CL 70:1

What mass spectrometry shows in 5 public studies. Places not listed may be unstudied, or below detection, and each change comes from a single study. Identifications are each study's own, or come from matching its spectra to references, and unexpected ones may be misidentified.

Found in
* sciatic nerve (Mus musculus) | 2 studies
* kidney (Mus musculus) | 2 studies
* GSC 8-11 cells (Homo sapiens) | 1 study
* skeletal muscle (Homo sapiens) | 1 study
* blood plasma (Homo sapiens) | 1 study
* retina (Mus musculus) | 1 study
* blood plasma (Mus musculus) | 1 study
* dorsal root ganglion (Mus musculus) | 1 study